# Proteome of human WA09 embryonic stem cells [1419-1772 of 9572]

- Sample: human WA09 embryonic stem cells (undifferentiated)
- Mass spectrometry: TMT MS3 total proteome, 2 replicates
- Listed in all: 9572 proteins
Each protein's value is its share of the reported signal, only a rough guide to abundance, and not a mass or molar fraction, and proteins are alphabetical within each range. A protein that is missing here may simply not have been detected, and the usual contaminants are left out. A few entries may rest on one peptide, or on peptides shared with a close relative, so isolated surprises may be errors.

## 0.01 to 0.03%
- AACS, Acetoacetyl-CoA synthetase
- ABCD3, ATP-binding cassette sub-family D member 3
- ACAA2, 3-ketoacyl-CoA thiolase, mitochondrial
- ACO1, Cytoplasmic aconitate hydratase
- ACTR1B, Beta-centractin
- ACY1, Aminoacylase-1
- ADAM10, Disintegrin and metalloproteinase domain-containing protein 10
- ADAM17, Disintegrin and metalloproteinase domain-containing protein 17
- ADK, Adenosine kinase
- ADRM1, Proteasomal ubiquitin receptor ADRM1
- AGK, Acylglycerol kinase, mitochondrial
- AHSA1, Activator of 90 kDa heat shock protein ATPase homolog 1
- ANAPC1, Anaphase-promoting complex subunit 1
- ANKRD17, Ankyrin repeat domain-containing protein 17
- APP, Amyloid-beta precursor protein
- ARAP1, Arf-GAP with Rho-GAP domain, ANK repeat and PH domain-containing protein 1
- ARF5, ADP-ribosylation factor 5
- ARHGDIA, Rho GDP-dissociation inhibitor 1
- ARMCX2, Armadillo repeat-containing X-linked protein 2
- ASS1, Argininosuccinate synthase
- ATP13A1, Endoplasmic reticulum transmembrane helix translocase
- ATP1B3, Sodium/potassium-transporting ATPase subunit beta-3
- ATP5PD, ATP synthase peripheral stalk subunit d, mitochondrial
- BMS1, Ribosome biogenesis protein BMS1 homolog
- BPHL, Serine hydrolase BPHL
- BRIX1, Ribosome biogenesis protein BRX1 homolog
- BYSL, Bystin
- C9orf78, Splicing factor C9orf78
- CAB39, Calcium-binding protein 39
- CALM3, Calmodulin-3
- CAP2, Adenylyl cyclase-associated protein 2
- CAPZA2, F-actin-capping protein subunit alpha-2
- CASK, Peripheral plasma membrane protein CASK
- CAST, Calpastatin
- CCNK, Cyclin-K
- CCS, Copper chaperone for superoxide dismutase
- CDV3, Protein CDV3 homolog
- CECR2, Chromatin remodeling regulator CECR2
- CENPV, Centromere protein V
- CEP290, Centrosomal protein of 290 kDa
- CERT1, Ceramide transfer protein
- CGN, Cingulin
- CGNL1, Cingulin-like protein 1
- CHCHD3, MICOS complex subunit MIC19
- CHD8, Chromodomain-helicase-DNA-binding protein 8
- CHEK2, Serine/threonine-protein kinase Chk2
- CIAPIN1, Anamorsin
- CIP2A, Protein CIP2A
- CLDN6, Claudin-6
- CLIP1, CAP-Gly domain-containing linker protein 1
- CLPX, ATP-dependent clpX-like chaperone, mitochondrial
- CLTA, Clathrin light chain A
- CNP, 2',3'-cyclic-nucleotide 3'-phosphodiesterase
- COPS6, COP9 signalosome complex subunit 6
- CORO7, Coronin-7
- COX5B, Cytochrome c oxidase subunit 5B, mitochondrial
- COX7C, Cytochrome c oxidase subunit 7C, mitochondrial
- CPS1, Carbamoyl-phosphate synthase [ammonia], mitochondrial
- CRABP2, Cellular retinoic acid-binding protein 2
- CRKL, Crk-like protein
- CRTAP, Cartilage-associated protein
- CSNK2A1, Casein kinase II subunit alpha
- CSTB, Cystatin-B
- CSTF2T, Cleavage stimulation factor subunit 2 tau variant
- CUL5, Cullin-5
- CWC15, Spliceosome-associated protein CWC15 homolog
- CWC22, Pre-mRNA-splicing factor CWC22 homolog
- CWC27, Spliceosome-associated protein CWC27 homolog
- CWF19L1, CWF19-like protein 1
- CXADR, Coxsackievirus and adenovirus receptor
- CYP2S1, Cytochrome P450 2S1
- DAG1, Dystroglycan 1
- DBR1, Lariat debranching enzyme
- DCAF1, DDB1- and CUL4-associated factor 1
- DCTN3, Dynactin subunit 3
- DDA1, DET1- and DDB1-associated protein 1
- DDI2, Protein DDI1 homolog 2
- DDOST, Dolichyl-diphosphooligosaccharide--protein glycosyltransferase 48 kDa subunit
- DDX52, Probable ATP-dependent RNA helicase DDX52
- DDX56, Probable ATP-dependent RNA helicase DDX56
- DHCR24, Delta(24)-sterol reductase
- DHFR2, Dihydrofolate reductase 2, mitochondrial
- DHTKD1, 2-oxoadipate dehydrogenase complex component E1
- DICER1, Endoribonuclease Dicer
- DIS3L2, DIS3-like exonuclease 2
- DLG1, Disks large homolog 1
- DLGAP4, Disks large-associated protein 4
- DNAAF5, Dynein axonemal assembly factor 5
- DNAJB11, DnaJ homolog subfamily B member 11
- DNAJC13, DnaJ homolog subfamily C member 13
- DNAJC3, DnaJ homolog subfamily C member 3
- DNM3, Dynamin-3
- DOCK1, Dedicator of cytokinesis protein 1
- DRG2, Developmentally-regulated GTP-binding protein 2
- EEF1E1, Eukaryotic translation elongation factor 1 epsilon-1
- EHD1, EH domain-containing protein 1
- EIF2AK4, eIF-2-alpha kinase GCN2
- ELAC2, Zinc phosphodiesterase ELAC protein 2
- ELMOD2, ELMO domain-containing protein 2
- ELOA, Elongin-A
- ELP1, Elongator complex protein 1
- EP400, E1A-binding protein p400
- EPPK1, Epiplakin
- EPS15, Epidermal growth factor receptor substrate 15
- ERCC6L, DNA excision repair protein ERCC-6-like
- EXOC5, Exocyst complex component 5
- EXOSC3, Exosome complex component RRP40
- EXOSC7, Exosome complex component RRP42
- EXOSC9, Exosome complex component RRP45
- FABP5, Fatty acid-binding protein 5
- FAM136A, Protein FAM136A
- FAM98B, Protein FAM98B
- FDFT1, Squalene synthase
- FHL1, Four and a half LIM domains protein 1
- FKBP7, Peptidyl-prolyl cis-trans isomerase FKBP7
- FSTL1, Follistatin-related protein 1
- FXR2, RNA-binding protein FXR2
- GCDH, Glutaryl-CoA dehydrogenase, mitochondrial
- GGCT, Gamma-glutamylcyclotransferase
- GM2A, Ganglioside GM2 activator
- GNG5, Guanine nucleotide-binding protein G(I)/G(S)/G(O) subunit gamma-5
- GRB2, Growth factor receptor-bound protein 2
- GSR, Glutathione reductase, mitochondrial
- GTF3C2, General transcription factor 3C polypeptide 2
- GTF3C3, General transcription factor 3C polypeptide 3
- GTF3C5, General transcription factor 3C polypeptide 5
- GYG2, Glycogenin-2
- HACD3, Very-long-chain (3R)-3-hydroxyacyl-CoA dehydratase 3
- HADH, Hydroxyacyl-coenzyme A dehydrogenase, mitochondrial
- HADHB, Trifunctional enzyme subunit beta, mitochondrial
- HEXB, Beta-hexosaminidase subunit beta
- HMGA2, High mobility group protein HMGI-C
- HPF1, Histone PARylation factor 1
- HSD17B10, 3-hydroxyacyl-CoA dehydrogenase type-2
- IARS2, Isoleucine--tRNA ligase, mitochondrial
- IDI1, Isopentenyl-diphosphate Delta-isomerase 1
- IFT27, Intraflagellar transport protein 27 homolog
- INTS13, Integrator complex subunit 13
- INTS3, Integrator complex subunit 3
- IPO11, Importin-11
- IPO4, Importin-4
- ITSN1, Intersectin-1
- IWS1, Protein IWS1 homolog
- JPT1, Jupiter microtubule associated homolog 1
- KIF1A, Kinesin-like protein KIF1A
- KIF21A, Kinesin-like protein KIF21A
- KIF5C, Kinesin heavy chain isoform 5C
- KIFBP, KIF-binding protein
- KPNA4, Importin subunit alpha-3
- KRR1, KRR1 small subunit processome component homolog
- LAMC1, Laminin subunit gamma-1
- LARP4, La-related protein 4
- LAS1L, Ribosomal biogenesis protein LAS1L
- LIMD2, LIM domain-containing protein 2
- LRRC40, Leucine-rich repeat-containing protein 40
- LRRC59, Leucine-rich repeat-containing protein 59
- LTN1, E3 ubiquitin-protein ligase listerin
- LUC7L2, Putative RNA-binding protein Luc7-like 2
- MAD1L1, Mitotic spindle assembly checkpoint protein MAD1
- MAP1A, Microtubule-associated protein 1A
- MAP7D3, MAP7 domain-containing protein 3
- MAPKAPK2, MAP kinase-activated protein kinase 2
- MBD3, Methyl-CpG-binding domain protein 3
- MCMBP, Mini-chromosome maintenance complex-binding protein
- MFAP1, Microfibrillar-associated protein 1
- MINK1, Misshapen-like kinase 1
- MIPEP, Mitochondrial intermediate peptidase
- MLH1, DNA mismatch repair protein Mlh1
- MPHOSPH6, M-phase phosphoprotein 6
- MPST, 3-mercaptopyruvate sulfurtransferase
- MRPL3, Large ribosomal subunit protein uL3m
- MRPL37, Large ribosomal subunit protein mL37
- MRPS27, Small ribosomal subunit protein mS27
- MRPS7, Small ribosomal subunit protein uS7m
- MRPS9, Small ribosomal subunit protein uS9m
- MTDH, Protein LYRIC
- MTHFD2, Bifunctional methylenetetrahydrofolate dehydrogenase/cyclohydrolase, mitochondrial
- MTOR, Serine/threonine-protein kinase mTOR
- MTR, Methionine synthase
- MYDGF, Myeloid-derived growth factor
- MYEF2, Myelin expression factor 2
- MYH14, Myosin-14
- MYL6, Myosin light polypeptide 6
- MYO18A, Unconventional myosin-XVIIIa
- NAPG, Gamma-soluble NSF attachment protein
- NCAPH, Condensin complex subunit 2
- NDC80, Kinetochore protein NDC80 homolog
- NDUFAF2, NADH dehydrogenase [ubiquinone] 1 alpha subcomplex assembly factor 2
- NEDD8, Ubiquitin-like protein NEDD8
- NELFE, Negative elongation factor E
- NMD3, 60S ribosomal export protein NMD3
- NOL11, Nucleolar protein 11
- NOP53, Ribosome biogenesis protein NOP53
- NRDC, Nardilysin
- NUCB2, Nucleobindin-2
- NUF2, Kinetochore protein Nuf2
- NUP188, Nucleoporin NUP188
- NUP62, Nuclear pore glycoprotein p62
- NVL, Nuclear valosin-containing protein-like
- OGT, UDP-N-acetylglucosamine--peptide N-acetylglucosaminyltransferase 110 kDa subunit
- OXCT1, Succinyl-CoA:3-ketoacid coenzyme A transferase 1, mitochondrial
- PAK1IP1, p21-activated protein kinase-interacting protein 1
- PAK2, Serine/threonine-protein kinase PAK 2
- PAWR, PRKC apoptosis WT1 regulator protein
- PCBP2, Poly(rC)-binding protein 2
- PCCA, Propionyl-CoA carboxylase alpha chain, mitochondrial
- PCID2, PCI domain-containing protein 2
- PDCD4, Programmed cell death protein 4
- PDLIM1, PDZ and LIM domain protein 1
- PDLIM5, PDZ and LIM domain protein 5
- PDLIM7, PDZ and LIM domain protein 7
- PELP1, Proline-, glutamic acid- and leucine-rich protein 1
- PFDN6, Prefoldin subunit 6
- PFKL, ATP-dependent 6-phosphofructokinase, liver type
- PFKP, ATP-dependent 6-phosphofructokinase, platelet type
- PGM1, Phosphoglucomutase-1
- PGM2, Phosphopentomutase
- PGM2L1, Glucose 1,6-bisphosphate synthase
- PHAX, Phosphorylated adapter RNA export protein
- PICALM, Phosphatidylinositol-binding clathrin assembly protein
- PIK3C3, Phosphatidylinositol 3-kinase catalytic subunit type 3
- PIN1, Peptidyl-prolyl cis-trans isomerase NIMA-interacting 1
- PKN2, Serine/threonine-protein kinase N2
- PLPBP, Pyridoxal phosphate homeostasis protein
- PLXNA1, Plexin-A1
- PMS1, PMS1 protein homolog 1
- PNO1, RNA-binding protein PNO1
- PNP, Purine nucleoside phosphorylase
- POGLUT1, Protein O-glucosyltransferase 1
- POLR2H, DNA-directed RNA polymerases I, II, and III subunit RPABC3
- PPIE, Peptidyl-prolyl cis-trans isomerase E
- PPIL1, Peptidyl-prolyl cis-trans isomerase-like 1
- PPIL4, Peptidyl-prolyl cis-trans isomerase-like 4
- PPP2R2A, Serine/threonine-protein phosphatase 2A 55 kDa regulatory subunit B alpha isoform
- PPP4R2, Serine/threonine-protein phosphatase 4 regulatory subunit 2
- PPP5C, Serine/threonine-protein phosphatase 5
- PRCC, Proline-rich protein PRCC
- PRDX5, Peroxiredoxin-5, mitochondrial
- PRPF38B, Pre-mRNA-splicing factor 38B
- PSMB2, Proteasome subunit beta type-2
- PSMB4, Proteasome subunit beta type-4
- PSMB6, Proteasome subunit beta type-6
- PSMD10, 26S proteasome non-ATPase regulatory subunit 10
- PSMD5, 26S proteasome non-ATPase regulatory subunit 5
- PSMD7, 26S proteasome non-ATPase regulatory subunit 7
- PSME1, Proteasome activator complex subunit 1
- PSPH, Phosphoserine phosphatase
- PTBP3, Polypyrimidine tract-binding protein 3
- PTPN12, Tyrosine-protein phosphatase non-receptor type 12
- PTPRZ1, Receptor-type tyrosine-protein phosphatase zeta
- PYM1, Partner of Y14 and mago
- QRICH1, Transcriptional regulator QRICH1
- RAB1A, Ras-related protein Rab-1A
- RAB3B, Ras-related protein Rab-3B
- RAB7A, Ras-related protein Rab-7a
- RABGAP1, Rab GTPase-activating protein 1
- RAC1, Ras-related C3 botulinum toxin substrate 1
- RAD21, Double-strand-break repair protein rad21 homolog
- RAE1, mRNA export factor RAE1
- RAP1B, Ras-related protein Rap-1b
- RAVER1, Ribonucleoprotein PTB-binding 1
- RBPMS, RNA-binding protein with multiple splicing
- RFC5, Replication factor C subunit 5
- RGSL1, Regulator of G-protein signaling protein-like
- RNMT, mRNA cap guanine-N(7) methyltransferase
- ROCK2, Rho-associated protein kinase 2
- RPL28, Large ribosomal subunit protein eL28
- RPL30, Large ribosomal subunit protein eL30
- RPN2, Dolichyl-diphosphooligosaccharide--protein glycosyltransferase subunit 2
- RPS14, Small ribosomal subunit protein uS11
- RPS27L, Ribosomal protein eS27-like
- RRM2, Ribonucleoside-diphosphate reductase subunit M2
- RRP15, RRP15-like protein
- S100A13, Protein S100-A13
- SAR1A, Small COPII coat GTPase SAR1A
- SARS2, Serine--tRNA ligase, mitochondrial
- SDAD1, Protein SDA1 homolog
- SDF4, 45 kDa calcium-binding protein
- SEC23IP, SEC23-interacting protein
- SEC63, Translocation protein SEC63 homolog
- SELENBP1, Methanethiol oxidase
- SEPTIN4, Septin-4
- SEPTIN8, Septin-8
- SETD3, Actin-histidine N-methyltransferase
- SF1, Splicing factor 1
- SGTA, Small glutamine-rich tetratricopeptide repeat-containing protein alpha
- SKA1, SKA complex subunit 1
- SKIC2, Superkiller complex protein 2
- SLC12A2, Solute carrier family 12 member 2
- SLC2A3, Solute carrier family 2, facilitated glucose transporter member 3
- SMARCD1, SWI/SNF-related matrix-associated actin-dependent regulator of chromatin subfamily D member 1
- SMARCD2, SWI/SNF-related matrix-associated actin-dependent regulator of chromatin subfamily D member 2
- SMG1, Serine/threonine-protein kinase SMG1
- SMU1, WD40 repeat-containing protein SMU1
- SNCA, Alpha-synuclein
- SNRPB, Small nuclear ribonucleoprotein-associated proteins B and B'
- SNRPB2, U2 small nuclear ribonucleoprotein B''
- SNX12, Sorting nexin-12
- SNX2, Sorting nexin-2
- SORD, Sorbitol dehydrogenase
- SPART, Spartin
- SPECC1L, Cytospin-A
- SPTLC1, Serine palmitoyltransferase 1
- SRPK2, SRSF protein kinase 2
- SRSF7, Serine/arginine-rich splicing factor 7
- SUB1, Activated RNA polymerase II transcriptional coactivator p15
- SUDS3, Sin3 histone deacetylase corepressor complex component SDS3
- SUMO1, Small ubiquitin-related modifier 1
- SUMO2, Small ubiquitin-related modifier 2
- SUMO3, Small ubiquitin-related modifier 3
- SVIL, Supervillin
- TASOR, Protein TASOR
- TBCD, Tubulin-specific chaperone D
- TBCE, Tubulin-specific chaperone E
- TBL1XR1, F-box-like/WD repeat-containing protein TBL1XR1
- TBRG4, FAST kinase domain-containing protein 4
- TDP1, Tyrosyl-DNA phosphodiesterase 1
- THUMPD3, tRNA (guanine(6)-N(2))-methyltransferase THUMP3
- TMA7, Translation machinery-associated protein 7
- TOMM5, Mitochondrial import receptor subunit TOM5 homolog
- TPD52L2, Tumor protein D54
- TRAPPC8, Trafficking protein particle complex subunit 8
- TRIP11, Thyroid receptor-interacting protein 11
- TRMT1L, tRNA (guanine(27)-N(2))-dimethyltransferase
- TST, Thiosulfate sulfurtransferase
- TXN, Thioredoxin
- TXNDC17, Thioredoxin domain-containing protein 17
- TXNL4A, Thioredoxin-like protein 4A
- UBAP2, Ubiquitin-associated protein 2
- UBFD1, Ubiquitin domain-containing protein UBFD1
- UFD1, Ubiquitin recognition factor in ER-associated degradation protein 1
- UFL1, E3 UFM1-protein ligase 1
- UHRF1, E3 ubiquitin-protein ligase UHRF1
- UNC119, Protein unc-119 homolog A
- UPF2, Regulator of nonsense transcripts 2
- UQCRC1, Cytochrome b-c1 complex subunit 1, mitochondrial
- UQCRFS1, Cytochrome b-c1 complex subunit Rieske, mitochondrial
- USP24, Ubiquitin carboxyl-terminal hydrolase 24
- VAPB, Vesicle-associated membrane protein-associated protein B/C
- VPS26A, Vacuolar protein sorting-associated protein 26A
- VPS29, Vacuolar protein sorting-associated protein 29
- WDR33, pre-mRNA 3' end processing protein WDR33
- WDR36, WD repeat-containing protein 36
- WDR70, WD repeat-containing protein 70
- WLS, Protein wntless homolog
- XAB2, Pre-mRNA-splicing factor SYF1
- XPO4, Exportin-4
- ZC2HC1A, Zinc finger C2HC domain-containing protein 1A
- ZC3H7A, Zinc finger CCCH domain-containing protein 7A
- ZMPSTE24, CAAX prenyl protease 1 homolog
- ZNF207, BUB3-interacting and GLEBS motif-containing protein ZNF207
- ZNF326, DBIRD complex subunit ZNF326
- ZNF532, Zinc finger protein 532
- ZYX, Zyxin